**GDI1197 D-2-hydroxyacid dehydrogensase, Gluconacetobacter diazotrophicus**

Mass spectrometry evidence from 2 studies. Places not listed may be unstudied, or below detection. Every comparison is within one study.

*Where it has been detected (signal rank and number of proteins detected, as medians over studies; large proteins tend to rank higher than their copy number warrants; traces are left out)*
cultured cells [rank 25 of 690 (1 study)]

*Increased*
Gluconacetobacter diazotrophicus PAL5 cells grown to exponential phase; 2.5 mM CoCl2 vs untreated: 1.5x (n=3)
Gluconacetobacter diazotrophicus PAL5 cell cultures; 3.5 mM zinc chloride (12 h) vs untreated: 2.5x (n=3)